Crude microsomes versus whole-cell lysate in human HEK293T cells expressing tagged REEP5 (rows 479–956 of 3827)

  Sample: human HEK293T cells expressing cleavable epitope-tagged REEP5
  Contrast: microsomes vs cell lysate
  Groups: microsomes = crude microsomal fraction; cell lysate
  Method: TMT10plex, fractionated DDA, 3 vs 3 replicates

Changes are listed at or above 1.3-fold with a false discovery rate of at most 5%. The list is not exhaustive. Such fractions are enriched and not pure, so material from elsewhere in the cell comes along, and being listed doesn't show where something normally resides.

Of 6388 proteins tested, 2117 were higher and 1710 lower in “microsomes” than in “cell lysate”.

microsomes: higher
  TMED3: 3.2x, 3/3 agree
  HNRNPCL1: 3.2x, 3/3 agree
  ZCCHC3: 3.2x, 3/3 agree
  LYAR: 3.2x, 3/3 agree
  DCP2: 3.2x, 3/3 agree
  MFSD14B: 3.2x, 3/3 agree
  EMC10: 3.2x, 3/3 agree
  B4GAT1: 3.2x, 3/3 agree
  MPDU1: 3.2x, 3/3 agree
  STBD1: 3.2x, 3/3 agree
  BMP7: 3.2x, 3/3 agree
  SDF2: 3.2x, 3/3 agree
  ACAA1: 3.2x, 3/3 agree
  ERGIC2: 3.2x, 3/3 agree
  SUN2: 3.2x, 3/3 agree
  RSL1D1: 3.2x, 3/3 agree
  SCP2: 3.2x, 3/3 agree
  DNAJB4: 3.2x, 3/3 agree
  IGF2BP1: 3.1x, 3/3 agree
  TMEM106C: 3.1x, 3/3 agree
  SRPRB: 3.1x, 3/3 agree
  DHCR7: 3.1x, 3/3 agree
  FAM3C: 3.1x, 3/3 agree
  PCM1: 3.1x, 3/3 agree
  MSI2: 3.1x, 3/3 agree
  MYO5C: 3.1x, 3/3 agree
  TMEM9: 3.1x, 3/3 agree
  GOLM1: 3.1x, 3/3 agree
  TMED4: 3.1x, 3/3 agree
  ZNF337: 3.1x, 3/3 agree
  ALG6: 3.1x, 3/3 agree
  PKD2: 3.1x, 3/3 agree
  KRR1: 3.1x, 3/3 agree
  KIAA0753: 3.1x, 3/3 agree
  DPM1: 3.1x, 3/3 agree
  TMEM67: 3.1x, 3/3 agree
  RPL7L1: 3.1x, 3/3 agree
  APLP2: 3.1x, 3/3 agree
  ACSL4: 3.1x, 3/3 agree
  PI4K2B: 3.1x, 3/3 agree
  LPCAT1: 3.1x, 3/3 agree
  GLE1: 3.1x, 3/3 agree
  DDX21: 3.1x, 3/3 agree
  BET1: 3.1x, 3/3 agree
  MCFD2: 3.1x, 3/3 agree
  RHBDD2: 3.1x, 3/3 agree
  GRWD1: 3.1x, 3/3 agree
  UGGT1: 3.1x, 3/3 agree
  PCSK5: 3.1x, 3/3 agree
  ARHGEF28: 3.1x, 3/3 agree
  MARCKSL1: 3.1x, 3/3 agree
  TRA2A: 3.1x, 3/3 agree
  RALY: 3.1x, 3/3 agree
  SSR3: 3.1x, 3/3 agree
  DHRS13: 3.1x, 3/3 agree
  GALNT2: 3.1x, 3/3 agree
  LMF1: 3.1x, 3/3 agree
  GOLGA2: 3.1x, 3/3 agree
  ENPP4: 3x, 3/3 agree
  CCDC47: 3x, 3/3 agree
  TM9SF2: 3x, 3/3 agree
  GPR108: 3x, 3/3 agree
  NSA2: 3x, 3/3 agree
  PIGK: 3x, 3/3 agree
  FURIN: 3x, 3/3 agree
  SPCS2: 3x, 3/3 agree
  MSI1: 3x, 3/3 agree
  BRI3BP: 3x, 3/3 agree
  SLC6A15: 3x, 3/3 agree
  EMILIN3: 3x, 3/3 agree
  ZNF511: 3x, 3/3 agree
  SYF2: 3x, 3/3 agree
  TMUB1: 3x, 3/3 agree
  DIPK1A: 3x, 3/3 agree
  SURF6: 3x, 3/3 agree
  BET1L: 3x, 3/3 agree
  HERPUD2: 3x, 3/3 agree
  BOP1: 3x, 3/3 agree
  NEMP1: 3x, 3/3 agree
  HERPUD1: 3x, 3/3 agree
  SORCS1: 3x, 3/3 agree
  KIAA0319L: 3x, 3/3 agree
  EGFL7: 3x, 3/3 agree
  STX18: 3x, 3/3 agree
  ASPM: 3x, 3/3 agree
  ACOX1: 3x, 3/3 agree
  HSD17B12: 3x, 3/3 agree
  ALG5: 3x, 3/3 agree
  CLCN3: 3x, 3/3 agree
  DNAJC13: 3x, 3/3 agree
  PEX3: 2.9x, 3/3 agree
  GANC: 2.9x, 3/3 agree
  DIMT1: 2.9x, 3/3 agree
  VAPB: 2.9x, 3/3 agree
  SLC35F1: 2.9x, 3/3 agree
  EMC2: 2.9x, 3/3 agree
  NOP53: 2.9x, 3/3 agree
  SORT1: 2.9x, 3/3 agree
  EPHX1: 2.9x, 3/3 agree
  VAMP2: 2.9x, 3/3 agree
  TM9SF3: 2.9x, 3/3 agree
  CALU: 2.9x, 3/3 agree
  SEC11A: 2.9x, 3/3 agree
  M6PR: 2.9x, 3/3 agree
  TM9SF4: 2.9x, 3/3 agree
  SRPRA: 2.9x, 3/3 agree
  MBOAT7: 2.9x, 3/3 agree
  WLS: 2.9x, 3/3 agree
  DDX50: 2.9x, 3/3 agree
  ZNF317: 2.9x, 3/3 agree
  ZNF771: 2.9x, 3/3 agree
  PRKCD: 2.9x, 3/3 agree
  SERBP1: 2.9x, 3/3 agree
  GLT8D1: 2.9x, 3/3 agree
  HS2ST1: 2.9x, 3/3 agree
  SRSF12: 2.9x, 3/3 agree
  SEC22B: 2.9x, 3/3 agree
  LENG1: 2.9x, 3/3 agree
  NEXN: 2.9x, 3/3 agree
  NVL: 2.9x, 3/3 agree
  EMD: 2.9x, 3/3 agree
  SLC9A1: 2.9x, 3/3 agree
  VAMP3: 2.9x, 3/3 agree
  BPNT2: 2.9x, 3/3 agree
  SLC9A6: 2.9x, 3/3 agree
  UTP23: 2.9x, 3/3 agree
  UBE2J2: 2.9x, 3/3 agree
  NUCB2: 2.9x, 3/3 agree
  LARP1: 2.9x, 3/3 agree
  TMEM109: 2.9x, 3/3 agree
  TMEM41A: 2.9x, 3/3 agree
  PRKCE: 2.9x, 3/3 agree
  BTBD2: 2.9x, 3/3 agree
  RAB2A: 2.9x, 3/3 agree
  PDE3B: 2.9x, 3/3 agree
  GEMIN2: 2.9x, 3/3 agree
  SLC35E1: 2.9x, 3/3 agree
  FNDC3B: 2.9x, 3/3 agree
  FUT8: 2.9x, 3/3 agree
  TECR: 2.9x, 3/3 agree
  RRS1: 2.9x, 3/3 agree
  RER1: 2.9x, 3/3 agree
  GNPAT: 2.9x, 3/3 agree
  PAK1IP1: 2.9x, 3/3 agree
  VTI1B: 2.9x, 3/3 agree
  B3GALT6: 2.9x, 3/3 agree
  ABHD6: 2.9x, 3/3 agree
  UTP11: 2.9x, 3/3 agree
  GLCE: 2.9x, 3/3 agree
  PPIB: 2.9x, 3/3 agree
  NAPG: 2.8x, 3/3 agree
  DNAJC1: 2.8x, 3/3 agree
  ZNF445: 2.8x, 3/3 agree
  TEX10: 2.8x, 3/3 agree
  CLCN2: 2.8x, 3/3 agree
  GPAT4: 2.8x, 3/3 agree
  ZDHHC17: 2.8x, 3/3 agree
  TMCC2: 2.8x, 3/3 agree
  DDX24: 2.8x, 3/3 agree
  RETSAT: 2.8x, 3/3 agree
  RAB18: 2.8x, 3/3 agree
  STX6: 2.8x, 3/3 agree
  NGDN: 2.8x, 3/3 agree
  PIGN: 2.8x, 3/3 agree
  SLC12A6: 2.8x, 3/3 agree
  MAGT1: 2.8x, 3/3 agree
  DBN1: 2.8x, 3/3 agree
  EMC8: 2.8x, 3/3 agree
  C1GALT1: 2.8x, 3/3 agree
  FNDC3A: 2.8x, 3/3 agree
  UTP3: 2.8x, 3/3 agree
  RPS7: 2.8x, 3/3 agree
  DNAJB14: 2.8x, 3/3 agree
  GNL3: 2.8x, 3/3 agree
  RRP15: 2.8x, 3/3 agree
  MRTO4: 2.8x, 3/3 agree
  ECE1: 2.8x, 3/3 agree
  UBAC2: 2.8x, 3/3 agree
  ADAM17: 2.8x, 3/3 agree
  CCDC138: 2.8x, 3/3 agree
  ATP9A: 2.8x, 3/3 agree
  TRA2B: 2.8x, 3/3 agree
  CLN3: 2.8x, 3/3 agree
  TMEM38B: 2.8x, 3/3 agree
  ZNF275: 2.8x, 3/3 agree
  ERLIN2: 2.8x, 3/3 agree
  PLEKHG1: 2.8x, 3/3 agree
  RFT1: 2.8x, 3/3 agree
  NEURL4: 2.8x, 3/3 agree
  ZNF839: 2.8x, 3/3 agree
  LMAN2L: 2.8x, 3/3 agree
  H1-10: 2.8x, 3/3 agree
  TMEM41B: 2.8x, 3/3 agree
  RAB11FIP2: 2.8x, 3/3 agree
  PI4K2A: 2.8x, 3/3 agree
  FBL: 2.8x, 3/3 agree
  PLOD2: 2.8x, 3/3 agree
  CCDC12: 2.8x, 3/3 agree
  ATP11B: 2.8x, 3/3 agree
  FSTL1: 2.8x, 3/3 agree
  CLCC1: 2.7x, 3/3 agree
  NOL10: 2.7x, 3/3 agree
  LNPK: 2.7x, 3/3 agree
  ATRN: 2.7x, 3/3 agree
  ABCB1: 2.7x, 3/3 agree
  ZNF184: 2.7x, 3/3 agree
  MXRA7: 2.7x, 3/3 agree
  EFHD1: 2.7x, 3/3 agree
  TMEM168: 2.7x, 3/3 agree
  NBPF10: 2.7x, 3/3 agree
  CHPF2: 2.7x, 3/3 agree
  ZNF3: 2.7x, 3/3 agree
  GOLGB1: 2.7x, 3/3 agree
  TNFRSF10D: 2.7x, 3/3 agree
  GALNT16: 2.7x, 3/3 agree
  GPR180: 2.7x, 3/3 agree
  SON: 2.7x, 3/3 agree
  NAPA: 2.7x, 3/3 agree
  PABPN1: 2.7x, 3/3 agree
  KTN1: 2.7x, 3/3 agree
  ADIPOR1: 2.7x, 3/3 agree
  RRP1B: 2.7x, 3/3 agree
  LBR: 2.7x, 3/3 agree
  FAM171B: 2.7x, 3/3 agree
  STAU2: 2.7x, 3/3 agree
  TRIM59: 2.7x, 3/3 agree
  YIPF5: 2.7x, 3/3 agree
  SENP3: 2.7x, 3/3 agree
  CANX: 2.7x, 3/3 agree
  TRPM4: 2.7x, 3/3 agree
  LRP8: 2.7x, 3/3 agree
  PRAF2: 2.7x, 3/3 agree
  RPL9: 2.7x, 3/3 agree
  CHRNA5: 2.7x, 3/3 agree
  SLC27A1: 2.7x, 3/3 agree
  RAB2B: 2.7x, 3/3 agree
  MLEC: 2.7x, 3/3 agree
  RAB14: 2.7x, 3/3 agree
  NSDHL: 2.7x, 3/3 agree

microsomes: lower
  MRPL43: 2x, 3/3 agree
  FH: 2x, 3/3 agree
  PPP4R1: 2x, 3/3 agree
  ZC3HC1: 2x, 3/3 agree
  PAM16: 2x, 3/3 agree
  ZBTB40: 2x, 3/3 agree
  TRUB2: 2x, 3/3 agree
  MCCC2: 2x, 3/3 agree
  LUC7L3: 2x, 3/3 agree
  ANP32A: 2x, 3/3 agree
  CHMP7: 2x, 3/3 agree
  MRPS15: 2x, 3/3 agree
  DFFB: 2x, 3/3 agree
  POGZ: 2x, 3/3 agree
  IVD: 2x, 3/3 agree
  HHIP: 2x, 3/3 agree
  FHIT: 2x, 3/3 agree
  PMPCA: 2x, 3/3 agree
  FKBP15: 2x, 3/3 agree
  HSP90AB1: 2x, 3/3 agree
  SYNRG: 2x, 3/3 agree
  MRPS18A: 2x, 3/3 agree
  XPNPEP3: 2x, 3/3 agree
  TIMM17B: 2x, 3/3 agree
  NSUN4: 2x, 3/3 agree
  WAPL: 2x, 3/3 agree
  DLAT: 2x, 3/3 agree
  PYCR2: 2x, 3/3 agree
  NLN: 2x, 3/3 agree
  NDUFAF3: 2x, 3/3 agree
  MRPL48: 2x, 3/3 agree
  GK: 2x, 3/3 agree
  CPOX: 2x, 3/3 agree
  LETM1: 2x, 3/3 agree
  SLC30A9: 2x, 3/3 agree
  NME4: 2x, 3/3 agree
  ABHD11: 2x, 3/3 agree
  VDAC3: 2x, 3/3 agree
  PTAR1: 2x, 3/3 agree
  PARL: 2x, 3/3 agree
  SCO2: 2x, 3/3 agree
  RPS6KB1: 2x, 3/3 agree
  NDUFS3: 2x, 3/3 agree
  DAP3: 1.9x, 3/3 agree
  ANP32E: 1.9x, 3/3 agree
  ITSN1: 1.9x, 3/3 agree
  FNBP4: 1.9x, 3/3 agree
  MRPL11: 1.9x, 3/3 agree
  OGDH: 1.9x, 3/3 agree
  METTL17: 1.9x, 3/3 agree
  CHUK: 1.9x, 3/3 agree
  MRPS25: 1.9x, 3/3 agree
  R3HDM2: 1.9x, 3/3 agree
  FAM76B: 1.9x, 3/3 agree
  DNAJC7: 1.9x, 3/3 agree
  PTMA: 1.9x, 3/3 agree
  TRMT11: 1.9x, 3/3 agree
  LYPLA1: 1.9x, 3/3 agree
  SLC25A3: 1.9x, 3/3 agree
  ALDH1A2: 1.9x, 3/3 agree
  GBA2: 1.9x, 3/3 agree
  SLC25A12: 1.9x, 3/3 agree
  TPR: 1.9x, 3/3 agree
  NRF1: 1.9x, 3/3 agree
  GPSM1: 1.9x, 3/3 agree
  ST13: 1.9x, 3/3 agree
  RELA: 1.9x, 3/3 agree
  ARAP1: 1.9x, 3/3 agree
  ZNF703: 1.9x, 3/3 agree
  ARIH2: 1.9x, 3/3 agree
  USP15: 1.9x, 3/3 agree
  UBXN7: 1.9x, 3/3 agree
  NASP: 1.9x, 3/3 agree
  RIPK2: 1.9x, 3/3 agree
  CCDC43: 1.9x, 3/3 agree
  PPIF: 1.9x, 3/3 agree
  GTPBP3: 1.9x, 3/3 agree
  GGA3: 1.9x, 3/3 agree
  CNN2: 1.9x, 3/3 agree
  CAPN2: 1.9x, 3/3 agree
  MRPL3: 1.9x, 3/3 agree
  CIP2A: 1.9x, 3/3 agree
  SESN2: 1.9x, 3/3 agree
  CORO1B: 1.9x, 3/3 agree
  PEA15: 1.9x, 3/3 agree
  CYCS: 1.9x, 3/3 agree
  TBCC: 1.9x, 3/3 agree
  NDUFS1: 1.9x, 3/3 agree
  MIEN1: 1.9x, 3/3 agree
  R3HCC1L: 1.9x, 3/3 agree
  NDUFS2: 1.9x, 3/3 agree
  IBA57: 1.9x, 3/3 agree
  TCOF1: 1.9x, 3/3 agree
  NSFL1C: 1.9x, 3/3 agree
  HTATSF1: 1.9x, 3/3 agree
  ZMIZ2: 1.9x, 3/3 agree
  SPTBN1: 1.9x, 3/3 agree
  XRCC4: 1.9x, 3/3 agree
  RSRC2: 1.9x, 3/3 agree
  STAG2: 1.8x, 3/3 agree
  GLMN: 1.8x, 3/3 agree
  NLRX1: 1.8x, 3/3 agree
  DNAJC11: 1.8x, 3/3 agree
  SUOX: 1.8x, 3/3 agree
  HK1: 1.8x, 3/3 agree
  CUEDC2: 1.8x, 3/3 agree
  RIF1: 1.8x, 3/3 agree
  BUB1B: 1.8x, 3/3 agree
  KIF17: 1.8x, 3/3 agree
  STAT5B: 1.8x, 3/3 agree
  GUK1: 1.8x, 3/3 agree
  MRPS35: 1.8x, 3/3 agree
  HDLBP: 1.8x, 3/3 agree
  RNF31: 1.8x, 3/3 agree
  SUPT5H: 1.8x, 3/3 agree
  KIF15: 1.8x, 3/3 agree
  EP300: 1.8x, 3/3 agree
  NDUFS7: 1.8x, 3/3 agree
  MRPL58: 1.8x, 3/3 agree
  GFM2: 1.8x, 3/3 agree
  RBM25: 1.8x, 3/3 agree
  PPCS: 1.8x, 3/3 agree
  CCDC51: 1.8x, 3/3 agree
  MRPL13: 1.8x, 3/3 agree
  CCNH: 1.8x, 3/3 agree
  DNM2: 1.8x, 3/3 agree
  CPT2: 1.8x, 3/3 agree
  RPUSD4: 1.8x, 3/3 agree
  DNM3: 1.8x, 3/3 agree
  METTL14: 1.8x, 3/3 agree
  ERCC5: 1.8x, 3/3 agree
  GTF2E1: 1.8x, 3/3 agree
  PPM1B: 1.8x, 3/3 agree
  KIF2C: 1.8x, 3/3 agree
  NAA16: 1.8x, 3/3 agree
  ZBTB8OS: 1.8x, 3/3 agree
  FER: 1.8x, 3/3 agree
  PCBD1: 1.8x, 3/3 agree
  SLAIN2: 1.8x, 3/3 agree
  STK32C: 1.8x, 3/3 agree
  TSEN34: 1.8x, 3/3 agree
  AKT1S1: 1.8x, 3/3 agree
  TXN: 1.8x, 3/3 agree
  ABCB10: 1.8x, 3/3 agree
  TLK2: 1.8x, 3/3 agree
  CHEK1: 1.8x, 3/3 agree
  ATPAF2: 1.8x, 3/3 agree
  SAAL1: 1.8x, 3/3 agree
  ASB3: 1.8x, 3/3 agree
  ANP32D: 1.8x, 3/3 agree
  CDK6: 1.8x, 3/3 agree
  XPO5: 1.8x, 3/3 agree
  RABL6: 1.8x, 3/3 agree
  DUSP23: 1.8x, 3/3 agree
  NACA: 1.8x, 3/3 agree
  SWAP70: 1.8x, 3/3 agree
  SPTAN1: 1.8x, 3/3 agree
  PTGES2: 1.8x, 3/3 agree
  RNASEH2C: 1.8x, 3/3 agree
  ANK2: 1.8x, 3/3 agree
  TFB1M: 1.8x, 3/3 agree
  MAP1B: 1.8x, 3/3 agree
  MAPRE3: 1.8x, 3/3 agree
  SP1: 1.8x, 3/3 agree
  EEF2K: 1.8x, 3/3 agree
  PDPR: 1.8x, 3/3 agree
  IWS1: 1.8x, 3/3 agree
  PTGES3: 1.8x, 3/3 agree
  FLNC: 1.8x, 3/3 agree
  HOMER1: 1.8x, 3/3 agree
  ATG2A: 1.8x, 3/3 agree
  BRCC3: 1.8x, 3/3 agree
  TOMM40: 1.8x, 3/3 agree
  FAF1: 1.8x, 3/3 agree
  SMC3: 1.8x, 3/3 agree
  TSC22D1: 1.8x, 3/3 agree
  NDUFV1: 1.8x, 3/3 agree
  IPO11: 1.8x, 3/3 agree
  AAGAB: 1.8x, 3/3 agree
  SH3BGRL: 1.8x, 3/3 agree
  POLA1: 1.8x, 3/3 agree
  KIF4A: 1.8x, 3/3 agree
  ABCF3: 1.8x, 3/3 agree
  AMPH: 1.8x, 3/3 agree
  CBFB: 1.8x, 3/3 agree
  NDUFC2: 1.8x, 3/3 agree
  UCK2: 1.8x, 3/3 agree
  HARS2: 1.8x, 3/3 agree
  LRRFIP1: 1.8x, 3/3 agree
  MYSM1: 1.8x, 3/3 agree
  SPTB: 1.8x, 3/3 agree
  FAM76A: 1.8x, 3/3 agree
  SATB2: 1.8x, 3/3 agree
  TRIM33: 1.8x, 3/3 agree
  RABGGTA: 1.8x, 3/3 agree
  COX7A2: 1.8x, 3/3 agree
  OGA: 1.8x, 3/3 agree
  NIT2: 1.8x, 3/3 agree
  CPSF7: 1.8x, 3/3 agree
  PAPOLG: 1.8x, 3/3 agree
  PDK3: 1.8x, 3/3 agree
  PDXP: 1.8x, 3/3 agree
  TLE1: 1.8x, 3/3 agree
  UBE2R2: 1.8x, 3/3 agree
  ACTN1: 1.8x, 3/3 agree
  DDT: 1.8x, 3/3 agree
  ADPRS: 1.8x, 3/3 agree
  MCM3: 1.8x, 3/3 agree
  TIMMDC1: 1.7x, 3/3 agree
  PUS3: 1.7x, 3/3 agree
  MRPL21: 1.7x, 3/3 agree
  AKR1B1: 1.7x, 3/3 agree
  RNF20: 1.7x, 3/3 agree
  FAM118B: 1.7x, 3/3 agree
  RWDD1: 1.7x, 3/3 agree
  RBM33: 1.7x, 3/3 agree
  MRPS33: 1.7x, 3/3 agree
  SMARCAD1: 1.7x, 3/3 agree
  PANK2: 1.7x, 3/3 agree
  ANP32B: 1.7x, 3/3 agree
  PACSIN2: 1.7x, 3/3 agree
  XPOT: 1.7x, 3/3 agree
  MSTO1: 1.7x, 3/3 agree
  NACC1: 1.7x, 3/3 agree
  ATG4C: 1.7x, 3/3 agree
  UQCRC2: 1.7x, 3/3 agree
  TBCB: 1.7x, 3/3 agree
  TAMM41: 1.7x, 3/3 agree
  PPM1G: 1.7x, 3/3 agree
  DNM1: 1.7x, 3/3 agree
  ARPC5: 1.7x, 3/3 agree
  CCDC91: 1.7x, 3/3 agree
  CASP2: 1.7x, 3/3 agree
  RACGAP1: 1.7x, 3/3 agree
  DBR1: 1.7x, 3/3 agree
  MRPL17: 1.7x, 3/3 agree
  SESN3: 1.7x, 3/3 agree
  DCPS: 1.7x, 3/3 agree
  POLRMT: 1.7x, 3/3 agree